## Apolipoprotein A-I (Apoa1), Mus musculus [Q00623] (entries 1 to 177 of 354)

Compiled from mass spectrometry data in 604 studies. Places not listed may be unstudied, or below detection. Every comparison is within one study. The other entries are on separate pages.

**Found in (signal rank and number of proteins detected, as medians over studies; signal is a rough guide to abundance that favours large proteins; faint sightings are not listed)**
  ascites [#4 of 1500 (2 studies, 3 to 4)]
  blood serum [#2 of 350 (7 studies, 2 to 22)]
  cecal submucosal edema [#5 of 2100 (1 study)]
  subcutaneous white adipose tissue [#9 of 6100 (3 studies, 6 to 30)]
  amniotic fluid [#3 of 530 (1 study)]
  blood plasma [#4 of 450 (20 studies, middle half 3 to 5)]
  epididymal white adipose tissue [#13 of 4800 (5 studies, 7 to 59)]
  synovial fluid [#13 of 2000 (1 study)]
  cerebral microvessels [#16 of 2300 (1 study)]
  adipose tissue [#30 of 6500 (1 study)]
  cerebrospinal fluid [#12 of 900 (8 studies, middle half 10 to 14)]
  gonadal adipose tissue [#34 of 6400 (1 study)]
  blood plasma (Mus musculus with Candida albicans) [#10 of 450 (1 study)]
  efferent mesenteric lymph [#10 of 350 (1 study)]
  pancreatic ductal adenocarcinoma xenograft (Homo sapiens with Mus musculus) [#30 of 2800 (1 study)]
  urinary catheter (Mus musculus with Enterococcus faecalis) [#7 of 140 (1 study)]
  gonadal white adipose tissue [#20 of 1000 (1 study)]
  neuroblastoma tumor [#64 of 8200 (2 studies, 23 to 100)]
  afferent mesenteric lymph [#14 of 330 (1 study)]
  peritoneal fluid [#10 of 160 (1 study)]
  mammary xenograft tumor (Homo sapiens with Mus musculus) [#72 of 8100 (1 study)]
  femur [#50 of 3700 (2 studies, 2 to 99)]
  calvaria [#56 of 4600 (1 study)]
  ovary [#74 of 6900 (2 studies, 43 to 100)]
  paw skin [#74 of 6900 (2 studies, 61 to 88)]
  intestinal villus [#30 of 1000 (1 study)]
  pelvis [#76 of 6100 (1 study)]
  sciatic nerve [#74 of 5500 (6 studies, 24 to 500)]
  aorta [#65 of 2800 (6 studies, 26 to 140)]
  visceral adipose tissue [#100 of 6300 (2 studies, 93 to 120)]
  tendon [#76 of 3000 (2 studies, 41 to 110)]
  forearm bone [#110 of 6400 (1 study)]
  lung [#100 of 5000 (22 studies, middle half 50 to 210)]
  cochlea [#55 of 1300 (1 study)]
  pancreatic islets [#130 of 5900 (3 studies, 54 to 810)]
  humerus [#26 of 240 (1 study)]
  gonadal white adipocytes [#150 of 7600 (1 study)]
  subcutaneous adipose tissue [#140 of 6200 (2 studies, 110 to 170)]
  intestinal crypts [#110 of 3800 (2 studies, 38 to 190)]
  back skin [#110 of 3600 (1 study)]
  brain interstitial fluid [#43 of 510 (1 study)]
  sublingual gland [#120 of 3900 (1 study)]
  thoracic aorta [#140 of 4400 (2 studies, 85 to 190)]
  small intestine [#160 of 6000 (2 studies, 120 to 200)]
  right ventricle [#150 of 4800 (4 studies, 87 to 240)]
  left ventricle [#150 of 4700 (6 studies, 70 to 250)]
  rectus femoris muscle [#110 of 2700 (1 study)]
  seminal vesicle [#53 of 560 (1 study)]
  saliva [#120 of 2700 (1 study)]
  skin [#120 of 2600 (4 studies, 20 to 140)]
  ileum (Mus musculus with Schistosoma mansoni) [#79 of 1100 (1 study)]
  intestine [#190 of 6000 (4 studies, 130 to 620)]
  spleen [#210 of 7500 (9 studies, middle half 110 to 310)]
  brown adipose tissue [#150 of 3800 (12 studies, middle half 92 to 250)]
  forepaw [#150 of 3500 (1 study)]
  small intestine epithelium [#170 of 4200 (2 studies, 51 to 290)]
  muscle-tendon junction [#160 of 3400 (1 study)]
  liver [#180 of 4400 (98 studies, middle half 100 to 320)]
  heart [#160 of 3300 (39 studies, middle half 98 to 220)]
  triceps brachii muscle [#120 of 2000 (1 study)]
  submandibular gland [#180 of 3900 (1 study)]
  heart left ventricle [#150 of 2500 (8 studies, middle half 110 to 180)]
  kidney [#200 of 4800 (28 studies, middle half 120 to 430)]
  skeletal muscle [#160 of 3000 (18 studies, middle half 110 to 200)]
  diaphragm [#240 of 6100 (1 study)]
  jejunum [#210 of 4500 (4 studies, 120 to 810)]
  middle cerebral artery [#100 of 1100 (1 study)]
  testis [#210 of 4400 (9 studies, middle half 100 to 360)]
  heart infarct border zone [#170 of 2900 (1 study)]
  soleus muscle [#210 of 4200 (7 studies, 120 to 390)]
  heart endothelial cells [#95 of 820 (1 study)]
  lung endothelial cells [#100 of 900 (1 study)]
  thymus [#310 of 7900 (2 studies, 190 to 430)]
  kidney abscess (Mus musculus with Staphylococcus aureus) [#160 of 2100 (1 study)]
  ileum [#210 of 3600 (2 studies, 96 to 330)]
  hypothalamus [#260 of 5000 (8 studies, middle half 150 to 320)]
  bronchoalveolar lavage fluid [#98 of 690 (4 studies, 59 to 240)]
  abscess interface (Mus musculus with Staphylococcus aureus) [#180 of 2200 (1 study)]
  stomach [#340 of 7700 (3 studies, 310 to 720)]
  prostate [#210 of 3100 (2 studies, 75 to 350)]
  flexor digitorum brevis muscle [#160 of 1700 (1 study)]
  oral lavage [#57 of 200 (1 study)]
  periodontal ligament [#90 of 500 (1 study)]
  circle of Willis [#260 of 4000 (1 study)]
  small mesenteric artery [#140 of 1100 (1 study)]
  cornea (Mus musculus with Homo sapiens) [#120 of 830 (1 study)]
  extensor digitorum longus muscle [#250 of 3400 (2 studies, 220 to 270)]
  kidney cortex [#180 of 1800 (1 study)]
  olfactory bulb [#240 of 2800 (1 study)]
  left atrium [#330 of 5300 (2 studies, 43 to 620)]
  embryo head [#400 of 7400 (1 study)]
  urine [#120 of 620 (4 studies, 56 to 120)]
  gastrocnemius muscle [#220 of 2300 (8 studies, middle half 160 to 280)]
  muscle [#220 of 2200 (2 studies, 200 to 240)]
  aortic arch [#220 of 1900 (2 studies, 100 to 330)]
  pancreas [#340 of 4800 (4 studies, 270 to 700)]
  lung tumor [#350 of 5000 (2 studies, 110 to 580)]
  spinal cord [#280 of 3300 (5 studies, 200 to 610)]
  dorsal root ganglion [#450 of 7900 (3 studies, 270 to 1000)]
  right atrium [#380 of 5500 (2 studies, 28 to 740)]
  kidney glomerulus [#490 of 8800 (1 study)]
  back skin dermis [#230 of 1900 (1 study)]
  cardiac outflow tract [#430 of 6200 (1 study)]
  bone marrow [#400 of 4400 (4 studies, 53 to 1300)]
  neocortex [#430 of 5100 (1 study)]
  tibialis anterior muscle [#270 of 1900 (4 studies, 120 to 380)]
  large intestine [#540 of 7300 (1 study)]
  bloodstream-form parasites (Trypanosoma brucei brucei with Mus musculus) [#470 of 5300 (1 study)]
  primary hepatocytes [#460 of 4900 (2 studies, 140 to 780)]
  seminal vesicle fluid [#160 of 530 (2 studies, 110 to 200)]
  gastric epithelial cells [#450 of 4400 (1 study)]
  quadriceps muscle [#380 of 3100 (3 studies, 270 to 430)]
  intestinal smooth muscle [#210 of 960 (1 study)]
  hepatocytes [#520 of 5300 (4 studies, 180 to 930)]
  colon (Mus musculus with Citrobacter rodentium) [#500 of 4700 (1 study)]
  colon [#430 of 3400 (11 studies, middle half 360 to 520)]
  peripheral nerve [#420 of 2900 (1 study)]
  head [#610 of 5800 (1 study)]
  spinal cord macrophages [#750 of 8400 (1 study)]
  cortical thymic epithelial cells [#480 of 2900 (1 study)]
  blood basophils [#540 of 3700 (1 study)]
  embryo [#680 of 5700 (1 study)]
  leukemia stem cells [#710 of 6100 (2 studies, 160 to 1300)]
  proximal colon [#730 of 5900 (1 study)]
  intestinal epithelial cells [#820 of 7300 (1 study)]
  cecum [#630 of 4200 (1 study)]
  glomerulus [#770 of 6100 (5 studies, 13 to 2100)]
  sperm [#610 of 3800 (2 studies, 520 to 700)]
  ear dermis [#440 of 2000 (1 study)]
  cornea [#320 of 1000 (2 studies, 110 to 520)]
  posterior presomitic mesoderm [#870 of 7400 (1 study)]
  frontal cortex [#540 of 2800 (2 studies, 320 to 760)]
  cerebral cortex [#770 of 5000 (13 studies, middle half 500 to 920)]
  alveolar macrophages [#690 of 4000 (1 study)]
  skeletal muscle fibers [#420 of 1500 (3 studies, 330 to 580)]
  colon epithelial cells [#880 of 5800 (4 studies, 500 to 1600)]
  brain [#820 of 5000 (38 studies, middle half 470 to 1300)]
  ventral tegmental area [#700 of 3200 (1 study)]
  distal colon [#950 of 6000 (1 study)]
  cerebellum [#720 of 3400 (11 studies, middle half 470 to 870)]
  lens [#710 of 3200 (1 study)]
  dentate gyrus [#880 of 4700 (1 study)]
  thalamus [#1200 of 8800 (1 study)]
  hippocampus [#830 of 4100 (38 studies, middle half 630 to 1000)]
  oocytes [#700 of 2800 (2 studies, 520 to 880)]
  tear fluid [#430 of 1100 (1 study)]
  colon epithelium (Mus musculus with Citrobacter rodentium) [#1100 of 6300 (1 study)]
  prefrontal cortex [#1100 of 5600 (4 studies, 580 to 2100)]
  anterior presomitic mesoderm [#1300 of 7500 (1 study)]
  cardiomyocytes [#1100 of 5800 (2 studies, 130 to 2200)]
  intestinal crypt (Paneth cell-enriched) [#480 of 1000 (1 study)]
  kidney tubules [#1200 of 6100 (2 studies)]
  cortex [#1000 of 4200 (3 studies, 800 to 1100)]
  kidney (Mus musculus with Mouse kidney parvovirus) [#720 of 2100 (1 study)]
  hippocampal CA pyramidal cell layer [#970 of 3800 (1 study)]
  striatum [#1100 of 4600 (6 studies, 610 to 1900)]
  cecal contents (microbial community with Mus musculus) [#680 of 1800 (1 study)]
  ventral mesencephalon [#610 of 1500 (1 study)]
  colonic mucus [#640 of 1500 (1 study)]
  retina [#910 of 3100 (11 studies, middle half 870 to 1000)]
  somites [#1400 of 7500 (1 study)]
  hippocampal graft (Homo sapiens with Mus musculus) [#1500 of 7600 (1 study)]
  peritoneal exudate cells [#1200 of 4700 (1 study)]
  nucleus accumbens [#1100 of 3600 (2 studies, 940 to 1200)]
  reticulocytes [#890 of 2500 (1 study)]
  dentate gyrus granule cell layer [#1100 of 3700 (1 study)]
  microglia [#1500 of 6000 (3 studies, 150 to 2900)]
  superior mesenteric artery [#950 of 2400 (1 study)]
  embryonic cerebral cortex [#1500 of 6200 (2 studies, 1300 to 1800)]
  splenic red pulp macrophages [#1600 of 6400 (1 study)]
  full-grown oocytes [#1300 of 4200 (1 study)]
  brain endothelial cells [#1400 of 4300 (5 studies, 56 to 2800)]
  medial prefrontal cortex [#1100 of 2400 (1 study)]
  glomeruli [#2100 of 9700 (1 study)]
  midbrain [#1600 of 5100 (1 study)]
  neural retina [#1800 of 6200 (2 studies, 1400 to 2300)]
  peritoneal mast cells [#1700 of 4700 (1 study)]